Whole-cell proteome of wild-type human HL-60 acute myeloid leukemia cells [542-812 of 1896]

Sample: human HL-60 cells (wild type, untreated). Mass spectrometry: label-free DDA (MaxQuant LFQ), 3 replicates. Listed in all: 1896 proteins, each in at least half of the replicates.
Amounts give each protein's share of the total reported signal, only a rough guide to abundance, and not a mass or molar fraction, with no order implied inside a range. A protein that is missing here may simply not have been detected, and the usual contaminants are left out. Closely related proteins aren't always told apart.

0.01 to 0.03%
ABCB10 – ATP-binding cassette sub-family B member 10, mitochondrial
ABCF1 – ATP-binding cassette sub-family F member 1
ABRACL – Costars family protein ABRACL
ACADM – Medium-chain specific acyl-CoA dehydrogenase, mitochondrial
ACAT2 – Acetyl-CoA acetyltransferase, cytosolic
ACIN1 – Apoptotic chromatin condensation inducer in the nucleus
ACP1 – Low molecular weight phosphotyrosine protein phosphatase
ACSL4 – Long-chain-fatty-acid--CoA ligase 4
ADH5 – Alcohol dehydrogenase class-3
ADSL – Adenylosuccinate lyase
AGPS – Alkyldihydroxyacetonephosphate synthase, peroxisomal
AHSA1 – Activator of 90 kDa heat shock protein ATPase homolog 1
AIMP2 – Aminoacyl tRNA synthase complex-interacting multifunctional protein 2
ALDH18A1 – Delta-1-pyrroline-5-carboxylate synthase
ALYREF – THO complex subunit 4
ANXA7 – Annexin A7
API5 – Apoptosis inhibitor 5
APMAP – Adipocyte plasma membrane-associated protein
ARF4 – ADP-ribosylation factor 4
ARPC3 – Actin-related protein 2/3 complex subunit 3
ATAD3A – ATPase family AAA domain-containing protein 3A
ATAD3B – ATPase family AAA domain-containing protein 3B
ATP1B3 – Sodium/potassium-transporting ATPase subunit beta-3
ATP2A3 – Sarcoplasmic/endoplasmic reticulum calcium ATPase 3
ATP5F1C – ATP synthase F(1) complex subunit gamma, mitochondrial
ATP5MK – ATP synthase F(0) complex subunit k, mitochondrial
ATP5PD – ATP synthase peripheral stalk subunit d, mitochondrial
ATP5PF – ATP synthase peripheral stalk subunit F6, mitochondrial
ATP6V1B2 – V-type proton ATPase subunit B, brain isoform
BANF1 – Barrier-to-autointegration factor
BLMH – Bleomycin hydrolase
BOLA2 – BolA-like protein 2
BUB3 – Mitotic checkpoint protein BUB3
CA2 – Carbonic anhydrase 2
CAPN1 – Calpain-1 catalytic subunit
CAPRIN1 – Caprin-1
CBR1 – Carbonyl reductase [NADPH] 1
CDC37 – Hsp90 co-chaperone Cdc37
CHORDC1 – Cysteine and histidine-rich domain-containing protein 1
CIRBP – Cold-inducible RNA-binding protein
CKAP5 – Cytoskeleton-associated protein 5
CLNS1A – Methylosome subunit pICln
CMPK1 – UMP-CMP kinase
CNN2 – Calponin-2
CNPY2 – Protein canopy homolog 2
COPB2 – Coatomer subunit beta'
CPSF6 – Cleavage and polyadenylation specificity factor subunit 6
CPT1A – Carnitine O-palmitoyltransferase 1, liver isoform
CSDE1 – Cold shock domain-containing protein E1
CSNK2A1/CSNK2A3 – Casein kinase II subunit alpha
CTPS1 – CTP synthase 1
CTSC – Dipeptidyl peptidase 1
CTSD – Cathepsin D
CYB5B – Cytochrome b5 type B
CYB5R3 – NADH-cytochrome b5 reductase 3
DAZAP1 – DAZ-associated protein 1
DCTPP1 – dCTP pyrophosphatase 1
DDX19A/DDX19B – ATP-dependent RNA helicase DDX19A
DDX42 – ATP-dependent RNA helicase DDX42
DDX46 – Probable ATP-dependent RNA helicase DDX46
DIAPH1 – Protein diaphanous homolog 1
DKC1 – H/ACA ribonucleoprotein complex subunit DKC1
DNAJA1 – DnaJ homolog subfamily A member 1
DNAJC9 – DnaJ homolog subfamily C member 9
DNM2 – Dynamin-2
DNMT1 – DNA (cytosine-5)-methyltransferase 1
DTYMK – Thymidylate kinase
EBP – 3-beta-hydroxysteroid-Delta(8),Delta(7)-isomerase
EEF1E1 – Eukaryotic translation elongation factor 1 epsilon-1
EFHD2 – EF-hand domain-containing protein D2
EIF1 – Eukaryotic translation initiation factor 1
EIF2S2 – Eukaryotic translation initiation factor 2 subunit 2
EIF3C/EIF3CL – Eukaryotic translation initiation factor 3 subunit C
EIF3E – Eukaryotic translation initiation factor 3 subunit E
EIF3F – Eukaryotic translation initiation factor 3 subunit F
EIF3I – Eukaryotic translation initiation factor 3 subunit I
EIF3J – Eukaryotic translation initiation factor 3 subunit J
EIF3K – Eukaryotic translation initiation factor 3 subunit K
EIF5 – Eukaryotic translation initiation factor 5
EIF6 – Eukaryotic translation initiation factor 6
ERLIN1 – Erlin-1
ERP44 – Endoplasmic reticulum resident protein 44
ESYT2 – Extended synaptotagmin-2
ETF1 – Eukaryotic peptide chain release factor subunit 1
EWSR1 – RNA-binding protein EWS
EZR – Ezrin
FAH – Fumarylacetoacetase
FKBP1A – Peptidyl-prolyl cis-trans isomerase FKBP1A
FKBP2 – Peptidyl-prolyl cis-trans isomerase FKBP2
FKBP5 – Peptidyl-prolyl cis-trans isomerase FKBP5
G3BP1 – Ras GTPase-activating protein-binding protein 1
GAR1 – H/ACA ribonucleoprotein complex subunit 1
GEMIN5 – Gem-associated protein 5
GFPT1 – Glutamine--fructose-6-phosphate aminotransferase [isomerizing] 1
GLO1 – Lactoylglutathione lyase
GNB1 – Guanine nucleotide-binding protein G(I)/G(S)/G(T) subunit beta-1
GOT1 – Aspartate aminotransferase, cytoplasmic
GSPT1 – Eukaryotic peptide chain release factor GTP-binding subunit ERF3A
GSR – Glutathione reductase, mitochondrial
HACD3 – Very-long-chain (3R)-3-hydroxyacyl-CoA dehydratase 3
HAT1 – Histone acetyltransferase type B catalytic subunit
HDAC2 – Histone deacetylase 2
HDGF – Hepatoma-derived growth factor
HDLBP – Vigilin
HNRNPAB – Heterogeneous nuclear ribonucleoprotein A/B
HNRNPH3 – Heterogeneous nuclear ribonucleoprotein H3
HNRNPUL2 – Heterogeneous nuclear ribonucleoprotein U-like protein 2
HSD17B11 – Estradiol 17-beta-dehydrogenase 11
HSD17B4 – Peroxisomal multifunctional enzyme type 2
HSP90AB4P – Putative heat shock protein HSP 90-beta 4
HSPA4L – Heat shock 70 kDa protein 4L
IDH3A – Isocitrate dehydrogenase [NAD] subunit alpha, mitochondrial
IMPA1 – Inositol monophosphatase 1
IPO4 – Importin-4
IPO9 – Importin-9
IRF2BP2 – Interferon regulatory factor 2-binding protein 2
KIF5B – Kinesin-1 heavy chain
KPNA4 – Importin subunit alpha-3
LAMP1 – Lysosome-associated membrane glycoprotein 1
LARP1 – La-related protein 1
LETM1 – Mitochondrial proton/calcium exchanger protein
LGALS9/LGALS9C/LGALS9B – Galectin-9
LMAN2 – Vesicular integral-membrane protein VIP36
LMNB2 – Lamin-B2
LRRC47 – Leucine-rich repeat-containing protein 47
LUC7L2 – Putative RNA-binding protein Luc7-like 2
LYPLA1 – Acyl-protein thioesterase 1
MAP4 – Microtubule-associated protein 4
MAPRE1 – Microtubule-associated protein RP/EB family member 1
MKI67 – Proliferation marker protein Ki-67
MLEC – Malectin
MNDA – Myeloid cell nuclear differentiation antigen
MRPL12 – Large ribosomal subunit protein bL12m
MRTO4 – mRNA turnover protein 4 homolog
MSH2 – DNA mismatch repair protein Msh2
MTA2 – Metastasis-associated protein MTA2
MYDGF – Myeloid-derived growth factor
MYH14 – Myosin-14
NAA15 – N-alpha-acetyltransferase 15, NatA auxiliary subunit
NANS – N-acetylneuraminate-9-phosphate synthase
NAP1L4 – Nucleosome assembly protein 1-like 4
NAT10 – RNA cytidine acetyltransferase
NCBP1 – Nuclear cap-binding protein subunit 1
NDUFA10 – NADH dehydrogenase [ubiquinone] 1 alpha subcomplex subunit 10, mitochondrial
NDUFS1 – NADH-ubiquinone oxidoreductase 75 kDa subunit, mitochondrial
NDUFS2 – NADH dehydrogenase [ubiquinone] iron-sulfur protein 2, mitochondrial
NDUFS3 – NADH dehydrogenase [ubiquinone] iron-sulfur protein 3, mitochondrial
NEDD8 – Ubiquitin-like protein NEDD8
NHERF1 – Na(+)/H(+) exchange regulatory cofactor NHE-RF1
NIT2 – Omega-amidase NIT2
NME2 – Nucleoside diphosphate kinase B
NOMO3/NOMO2/NOMO1 – BOS complex subunit NOMO3
NPEPPS/NPEPPSL1 – Puromycin-sensitive aminopeptidase
NSFL1C – NSFL1 cofactor p47
NSUN2 – RNA cytosine C(5)-methyltransferase NSUN2
NUMA1 – Nuclear mitotic apparatus protein 1
NUP50 – Nuclear pore complex protein Nup50
NUP93 – Nuclear pore complex protein Nup93
OTUB1 – Ubiquitin thioesterase OTUB1
PABPN1/BCL2L2 – Polyadenylate-binding protein 2
PACSIN2 – Protein kinase C and casein kinase substrate in neurons protein 2
PAFAH1B2 – Platelet-activating factor acetylhydrolase IB subunit alpha2
PAK2 – Serine/threonine-protein kinase PAK 2
PCMT1 – Protein-L-isoaspartate(D-aspartate) O-methyltransferase
PDCD11 – Protein RRP5 homolog
PDCD5 – Programmed cell death protein 5
PDHA1 – Pyruvate dehydrogenase E1 component subunit alpha, somatic form, mitochondrial
PDHB – Pyruvate dehydrogenase E1 component subunit beta, mitochondrial
PDS5B – Sister chromatid cohesion protein PDS5 homolog B
PFDN2 – Prefoldin subunit 2
PFDN6 – Prefoldin subunit 6
PFKP – ATP-dependent 6-phosphofructokinase, platelet type
PGLS – 6-phosphogluconolactonase
PGRMC2 – Membrane-associated progesterone receptor component 2
PPM1G – Protein phosphatase 1G
PRPS1 – Ribose-phosphate pyrophosphokinase 1
PSAP – Prosaposin
PSMA1 – Proteasome subunit alpha type-1
PSMA3 – Proteasome subunit alpha type-3
PSMA4 – Proteasome subunit alpha type-4
PSMA6 – Proteasome subunit alpha type-6
PSMC1 – 26S proteasome regulatory subunit 4
PSMC5 – 26S proteasome regulatory subunit 8
PSMC6 – 26S proteasome regulatory subunit 10B
PSMD1 – 26S proteasome non-ATPase regulatory subunit 1
PSMD13 – 26S proteasome non-ATPase regulatory subunit 13
PSMD2 – 26S proteasome non-ATPase regulatory subunit 2
PSME3 – Proteasome activator complex subunit 3
PSPC1 – Paraspeckle component 1
PUS1 – Pseudouridylate synthase 1 homolog
RAB10 – Ras-related protein Rab-10
RAB27A – Ras-related protein Rab-27A
RAB2A/RAB2B – Ras-related protein Rab-2A
RAB5C – Ras-related protein Rab-5C
RAB8A – Ras-related protein Rab-8A
RANBP2 – E3 SUMO-protein ligase RanBP2
RANGAP1 – Ran GTPase-activating protein 1
RBM14 – RNA-binding protein 14
RBM39 – RNA-binding protein 39
RBM8A – RNA-binding protein 8A
RHOG – Rho-related GTP-binding protein RhoG
RNASE2 – Non-secretory ribonuclease
RNPEP – Aminopeptidase B
RPA1 – Replication protein A 70 kDa DNA-binding subunit
RPL21 – Large ribosomal subunit protein eL21
RPL24 – Large ribosomal subunit protein eL24
RPL26L1/RPL26 – Ribosomal protein uL24-like
RPL34 – Large ribosomal subunit protein eL34
RPL35A – Large ribosomal subunit protein eL33
RPL38 – Large ribosomal subunit protein eL38
RPS15A – Small ribosomal subunit protein uS8
RPS21 – Small ribosomal subunit protein eS21
RPS24 – Small ribosomal subunit protein eS24
RRM2 – Ribonucleoside-diphosphate reductase subunit M2
RTN3 – Reticulon-3
RTN4 – Reticulon-4
SAFB – Scaffold attachment factor B1
SAMM50 – Sorting and assembly machinery component 50 homolog
SAR1A – Small COPII coat GTPase SAR1A
SARNP – SAP domain-containing ribonucleoprotein
SDHA – Succinate dehydrogenase [ubiquinone] flavoprotein subunit, mitochondrial
SEC22B – Vesicle-trafficking protein SEC22b
SEC61A1 – Protein transport protein Sec61 subunit alpha isoform 1
SEPTIN7 – Septin-7
SF1 – Splicing factor 1
SF3A3 – Splicing factor 3A subunit 3
SFXN1 – Sideroflexin-1
SGTA – Small glutamine-rich tetratricopeptide repeat-containing protein alpha
SLC1A5 – Neutral amino acid transporter B(0)
SLC27A2 – Long-chain fatty acid transport protein 2
SLIRP – SRA stem-loop-interacting RNA-binding protein, mitochondrial
SMCHD1 – Structural maintenance of chromosomes flexible hinge domain-containing protein 1
SNRPB/SNRPN – Small nuclear ribonucleoprotein-associated proteins B and B'
SRP68 – Signal recognition particle subunit SRP68
SRP72 – Signal recognition particle subunit SRP72
SRRT – Serrate RNA effector molecule homolog
SRSF3 – Serine/arginine-rich splicing factor 3
SRSF6 – Serine/arginine-rich splicing factor 6
SSBP1 – Single-stranded DNA-binding protein, mitochondrial
SUMO2/SUMO4/SUMO3 – Small ubiquitin-related modifier 2
SYPL1 – Synaptophysin-like protein 1
TARDBP – TAR DNA-binding protein 43
TECR – Very-long-chain enoyl-CoA reductase
THOP1 – Thimet oligopeptidase
TIMM13 – Mitochondrial import inner membrane translocase subunit Tim13
TIMM8B – Mitochondrial import inner membrane translocase subunit Tim8 B
TMED10 – Transmembrane emp24 domain-containing protein 10
TMED9 – Transmembrane emp24 domain-containing protein 9
TMX1 – Thioredoxin-related transmembrane protein 1
TNPO1 – Transportin-1
TOMM22 – Mitochondrial import receptor subunit TOM22 homolog
TOMM40 – Mitochondrial import receptor subunit TOM40 homolog
TOMM70 – Mitochondrial import receptor subunit TOM70
TPD52L2 – Tumor protein D54
TPP2 – Tripeptidyl-peptidase 2
TPR – Nucleoprotein TPR
TRA2B – Transformer-2 protein homolog beta
TUBB2A – Tubulin beta-2A chain
TWF2 – Twinfilin-2
U2AF1/U2AF1L4 – Splicing factor U2AF 35 kDa subunit
UBE2M – NEDD8-conjugating enzyme Ubc12
UBE2V2 – Ubiquitin-conjugating enzyme E2 variant 2
UBQLN1 – Ubiquilin-1
UGP2 – UTP--glucose-1-phosphate uridylyltransferase
USO1 – General vesicular transport factor p115
VAPA – Vesicle-associated membrane protein-associated protein A
VRK1 – Serine/threonine-protein kinase VRK1
VTA1 – Vacuolar protein sorting-associated protein VTA1 homolog
WDR12 – Ribosome biogenesis protein WDR12
XPOT – Exportin-T
ZNF207 – BUB3-interacting and GLEBS motif-containing protein ZNF207